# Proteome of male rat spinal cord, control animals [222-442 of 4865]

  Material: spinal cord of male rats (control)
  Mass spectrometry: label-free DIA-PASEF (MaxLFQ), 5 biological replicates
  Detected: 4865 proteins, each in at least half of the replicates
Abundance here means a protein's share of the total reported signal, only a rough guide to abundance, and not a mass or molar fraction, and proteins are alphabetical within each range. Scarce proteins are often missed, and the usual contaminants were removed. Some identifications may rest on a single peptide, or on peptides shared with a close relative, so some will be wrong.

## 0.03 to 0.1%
Long-chain specific acyl-CoA dehydrogenase, mitochondrial (Acadl); Acetyl-CoA acetyltransferase, mitochondrial (Acat1); Acetyl-CoA acetyltransferase, cytosolic (Acat2); ATP-citrate synthase (Acly); Cytosolic acyl coenzyme A thioester hydrolase (Acot7); Alpha-centractin (Actr1a); Actin-related protein 2 (Actr2); Acylphosphatase-2 (Acyp2); Alpha-adducin (Add1); Adenosylhomocysteinase (Ahcy); Adenylate kinase isoenzyme 1 (Ak1); Albumin (Alb); Aldehyde dehydrogenase, mitochondrial (Aldh2); Succinate-semialdehyde dehydrogenase, mitochondrial (Aldh5a1); 4-trimethylaminobutyraldehyde dehydrogenase (Aldh9a1); Annexin A3 (Anxa3); Annexin A5 (Anxa5); Annexin A6 (Anxa6); AP-1 complex subunit beta-1 (Ap1b1/Ap2b1); AP-2 complex subunit alpha-2 (Ap2a2); AP-2 complex subunit beta (Ap2b1); AP-2 complex subunit sigma (Ap2s1); ADP-ribosylation factor-like protein 8B (Arl8b); Argininosuccinate lyase (Asl); Sarcoplasmic/endoplasmic reticulum calcium ATPase 2 (Atp2a2).
Plasma membrane calcium-transporting ATPase 2 (Atp2b2); ATP synthase F(1) complex subunit epsilon, mitochondrial (Atp5f1e); ATP synthase F(0) complex subunit C1, mitochondrial (Atp5mc1/Atp5mc2/Atp5mc3); ATP synthase F(0) complex subunit f, mitochondrial (Atp5mf); ATP synthase peripheral stalk subunit d, mitochondrial (Atp5pd); V-type proton ATPase 16 kDa proteolipid subunit c (Atp6v0c); V-type proton ATPase subunit C 1 (Atp6v1c1); Methylglutaconyl-CoA hydratase, mitochondrial (Auh); Brevican core protein (Bcan); Branched-chain-amino-acid aminotransferase, cytosolic (Bcat1); D-beta-hydroxybutyrate dehydrogenase, mitochondrial (Bdh1); Basigin (Bsg); Complement component 1 Q subcomponent-binding protein, mitochondrial (C1qbp); Cell adhesion molecule 3 (Cadm3); Cell adhesion molecule 4 (Cadm4); Calbindin (Calb1/Calb2); Calretinin (Calb2); Calcium/calmodulin-dependent protein kinase type II subunit delta (Camk2d); Calcium/calmodulin-dependent protein kinase type II subunit gamma (Camk2g); T-complex protein 1 subunit gamma (Cct3); T-complex protein 1 subunit delta (Cct4); Leukocyte surface antigen CD47 (Cd47); CD59 glycoprotein (Cd59); CD9 antigen (Cd9); Cell division control protein 42 homolog (Cdc42).
CDGSH iron-sulfur domain-containing protein 1 (Cisd1); Clathrin light chain A (Clta); Cytochrome c oxidase subunit 6C-2 (Cox6c2); Copine-7 (Cpne7/Cpne9); Cysteine and glycine-rich protein 1 (Csrp1); Cathepsin D (Ctsd); Acyl-CoA-binding protein (Dbi); Dynactin subunit 2 (Dctn2); Desmin (Des/Krt7/Krt8/…); Dihydrolipoyllysine-residue succinyltransferase component of 2-oxoglutarate dehydrogenase complex, mitochondrial (Dlst); DnaJ homolog subfamily C member 5 (Dnajc5); Dynamin-1-like protein (Dnm1l); Destrin (Dstn); Cytoplasmic dynein 1 heavy chain 1 (Dync1h1); Dynein light chain 1, cytoplasmic (Dynll1); Dynein light chain 2, cytoplasmic (Dynll2); Elongation factor 1-gamma (Eef1g); Elongation factor 2 (Eef2); eIF-2-alpha kinase GCN2 (Eif2ak4); Eukaryotic initiation factor 4A-II (Eif4a2); Echinoderm microtubule-associated protein-like 1 (Eml1); Beta-enolase (Eno3); Electron transfer flavoprotein subunit alpha, mitochondrial (Etfa); Fatty acid-binding protein 5 (Fabp5); Fatty acid synthase (Fasn).
Fumarate hydratase, mitochondrial (Fh); Fascin (Fscn1); Rab GDP dissociation inhibitor beta (Gdi2); Lactoylglutathione lyase (Glo1); Guanine nucleotide-binding protein G(q) subunit alpha (Gnaq); Glycerol-3-phosphate dehydrogenase [NAD(+)], cytoplasmic (Gpd1); Neuronal membrane glycoprotein M6-b (Gpm6b); Glutathione S-transferase alpha-3 (Gsta3/Gsta5); Glutathione S-transferase Mu 2 (Gstm2/Gstm4/Gstm5/…); Glutathione S-transferase Mu 7 (Gstm7); Glutathione S-transferase omega-1 (Gsto1); Glutathione S-transferase P (Gstp1); Histone H1.5 (H1-5); Histone H2A.Z (H2az1); Trifunctional enzyme subunit alpha, mitochondrial (Hadha); Trifunctional enzyme subunit beta, mitochondrial (Hadhb); Hydroxyacylglutathione hydrolase, mitochondrial (Hagh); Hydroxymethylglutaryl-CoA synthase, cytoplasmic (Hmgcs1); Heterogeneous nuclear ribonucleoprotein A1 (Hnrnpa1); Heterogeneous nuclear ribonucleoprotein D0 (Hnrnpd); Heterogeneous nuclear ribonucleoprotein H (Hnrnph1/Hnrnph2); Heterogeneous nuclear ribonucleoprotein K (Hnrnpk); Heterogeneous nuclear ribonucleoprotein U (Hnrnpu); Neuron-specific calcium-binding protein hippocalcin (Hpca/Ncald); Hippocalcin-like protein 4 (Hpcal4/Vsnl1).
Endoplasmin (Hsp90b1); Heat shock 70 kDa protein 4 (Hspa4); Stress-70 protein, mitochondrial (Hspa9); MICOS complex subunit Mic60 (Immt); Voltage-gated potassium channel subunit beta-2 (Kcnab2); Importin subunit beta-1 (Kpnb1); Lysosome-associated membrane glycoprotein 5 (Lamp5); Microtubule-associated protein 2 (Map2); Microtubule-associated protein 4 (Map4); Mitogen-activated protein kinase 3 (Mapk3); Microtubule-associated protein RP/EB family member 3 (Mapre3); Microtubule-associated protein tau (Mapt); NADH-ubiquinone oxidoreductase chain 5 (Mt-nd5); Beta-soluble NSF attachment protein (Napb); NADH dehydrogenase [ubiquinone] 1 alpha subcomplex subunit 10, mitochondrial (Ndufa10); NADH dehydrogenase [ubiquinone] 1 alpha subcomplex subunit 9, mitochondrial (Ndufa9); NADH dehydrogenase [ubiquinone] iron-sulfur protein 2, mitochondrial (Ndufs2); NADH dehydrogenase [ubiquinone] iron-sulfur protein 4, mitochondrial (Ndufs4); NADH dehydrogenase [ubiquinone] flavoprotein 2, mitochondrial (Ndufv2); Neurofascin (Nfasc); Nucleoside diphosphate kinase B (Nme2); Neuroplastin (Nptn); Neurotrimin (Ntm/Opcml); 2-oxoglutarate dehydrogenase complex component E1 (Ogdh/Ogdhl); Oxysterol-binding protein-related protein 1 (Osbpl1a).
Ubiquitin thioesterase OTUB1 (Otub1); Succinyl-CoA:3-ketoacid coenzyme A transferase 1, mitochondrial (Oxct1); Protein kinase C and casein kinase substrate in neurons protein 1 (Pacsin1); Platelet-activating factor acetylhydrolase IB subunit alpha (Pafah1b1); Pyruvate carboxylase, mitochondrial (Pc); Protein-L-isoaspartate(D-aspartate) O-methyltransferase (Pcmt1); ProSAAS (Pcsk1n); Pyridoxal kinase (Pdxk); ATP-dependent 6-phosphofructokinase, muscle type (Pfkm); ATP-dependent 6-phosphofructokinase, platelet type (Pfkp); Prohibitin 1 (Phb1); D-3-phosphoglycerate dehydrogenase (Phgdh); Serine/threonine-protein phosphatase 2A catalytic subunit alpha isoform (Ppp2ca/Ppp2cb); Calcineurin subunit B type 1 (Ppp3r1); Thioredoxin-dependent peroxide reductase, mitochondrial (Prdx3); Peroxiredoxin-5, mitochondrial (Prdx5); Proteasome subunit alpha type-1 (Psma1); Proteasome subunit beta type-4 (Psmb4); Proteasome subunit beta type-6 (Psmb6); Receptor-type tyrosine-protein phosphatase zeta (Ptprz1); Transcriptional activator protein Pur-alpha (Pura); Glycogen phosphorylase, muscle form (Pygm); Dihydropteridine reductase (Qdpr); Ras-related protein Rab-14 (Rab14); Ras-related protein Rab-1A (Rab1A/Rab1b).
Ras-related protein Rab-2A (Rab2a); Ras-related protein Rab-3C (Rab3c); Ras-related protein Rab-6A (Rab6a); Ras-related protein Rab-7a (Rab7a); Ras-related protein Ral-A (Rala/Ralb); GTP-binding nuclear protein Ran (Ran); Receptor expression-enhancing protein 5 (Reep5); Large ribosomal subunit protein eL13 (Rpl13); Large ribosomal subunit protein uL23 (Rpl23a); Large ribosomal subunit protein uL24 (Rpl26); Large ribosomal subunit protein eL27 (Rpl27); Large ribosomal subunit protein eL31 (Rpl31); Large ribosomal subunit protein uL29 (Rpl35); Large ribosomal subunit protein uL18 (Rpl5); Large ribosomal subunit protein uL30 (Rpl7); Small ribosomal subunit protein uS11 (Rps14); Small ribosomal subunit protein uS13 (Rps18); Small ribosomal subunit protein eS19 (Rps19); Small ribosomal subunit protein uS5 (Rps2); Small ribosomal subunit protein uS10 (Rps20); Small ribosomal subunit protein eS25 (Rps25); Small ribosomal subunit protein eS26 (Rps26); Small ribosomal subunit protein uS3 (Rps3); Small ribosomal subunit protein eS1 (Rps3a); Small ribosomal subunit protein eS8 (Rps8).
Reticulon-4 (Rtn4); Secretory carrier-associated membrane protein 5 (Scamp5); Succinate dehydrogenase [ubiquinone] flavoprotein subunit, mitochondrial (Sdha); Succinate dehydrogenase [ubiquinone] iron-sulfur subunit, mitochondrial (Sdhb); Septin-11 (Septin11/Septin8); Septin-2 (Septin2); Septin-4 (Septin4); Septin-8 (Septin8); Sideroflexin-3 (Sfxn3); Sideroflexin-5 (Sfxn5); Solute carrier family 12 member 5 (Slc12a5); Monocarboxylate transporter 1 (Slc16a1); Sodium-dependent phosphate transport protein 1 (Slc17a1/Slc17a6/Slc17a7/…); Excitatory amino acid transporter 1 (Slc1a3); Tricarboxylate transport protein, mitochondrial (Slc25a1); Mitochondrial 2-oxoglutarate/malate carrier protein (Slc25a11); Mitochondrial glutamate carrier 2 (Slc25a18/Slc25a22); Vesicular inhibitory amino acid transporter (Slc32a1); Amino acid transporter heavy chain SLC3A2 (Slc3a2); Sodium- and chloride-dependent glycine transporter 2 (Slc6a5); Clathrin coat assembly protein AP180 (Snap91); Gamma-synuclein (Sncg); Spectrin beta chain, non-erythrocytic 2 (Sptbn2); Stress-induced-phosphoprotein 1 (Stip1); Stathmin (Stmn1).
Succinate--CoA ligase [ADP/GDP-forming] subunit alpha, mitochondrial (Suclg1); Synaptogyrin-1 (Syngr1); Synaptojanin-1 (Synj1); Very-long-chain enoyl-CoA reductase (Tecr); Tenascin-R (Tnr); Tropomyosin alpha-1 chain (Tpm1/Tpm2/Tpm3/…); Tubulin polymerization-promoting protein family member 3 (Tppp3); Thiosulfate sulfurtransferase (Tst); Tubulin alpha-1B chain (Tuba1b/Tuba4a); Thioredoxin-like protein 1 (Txnl1); Ubiquitin-like modifier-activating enzyme 1 (Uba1); Ubiquitin-conjugating enzyme E2 D2 (Ube2d2/Ube2d2b/Ube2d3); Ubiquitin-conjugating enzyme E2 N (Ube2n); Ubiquitin-conjugating enzyme E2 variant 2 (Ube2v2); Vesicle-associated membrane protein 1 (Vamp1); Vesicle-associated membrane protein 2 (Vamp2); Vesicle-associated membrane protein-associated protein A (Vapa/Vapb); Synaptic vesicle membrane protein VAT-1 homolog (Vat1); Transitional endoplasmic reticulum ATPase (Vcp); Non-selective voltage-gated ion channel VDAC3 (Vdac3); WD repeat-containing protein 1 (Wdr1).